## TG 14:0_36:5

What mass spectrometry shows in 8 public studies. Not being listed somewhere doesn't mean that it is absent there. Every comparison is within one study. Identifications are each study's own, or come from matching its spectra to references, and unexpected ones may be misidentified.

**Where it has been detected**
  blood plasma (Homo sapiens)  3 studies
  blood serum (Homo sapiens)  1 study
  umbilical cord blood plasma (Homo sapiens)  1 study
  MCF-7 cells (Homo sapiens)  1 study
  T-47D cells (Homo sapiens)  1 study
  liver (Mus musculus)  1 study
  white adipose tissue (Myotis lucifugus)  1 study

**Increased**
  human MCF-7 breast cancer cells | giredestrant (1 nM, 7 days) vs DMSO | 1.8-fold (n=4)
  human MCF-7 breast cancer cells | giredestrant plus palbociclib (7 days) vs DMSO | 3-fold (n=4)

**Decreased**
  liver of adult male mice | chronic 10% CCl4 vs olive oil control | 2.8-fold (n=6)